## NCU01428 – 5-hydroxyisourate hydrolase in Neurospora crassa

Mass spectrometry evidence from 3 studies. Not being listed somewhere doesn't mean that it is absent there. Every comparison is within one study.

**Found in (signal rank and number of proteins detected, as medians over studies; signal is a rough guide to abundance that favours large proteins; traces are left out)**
• mycelium  #850 of 3600 (1 study)
• conidia  #1200 of 3600 (1 study)
• cultured cells  #1100 of 3200 (2 studies, 990 to 1300)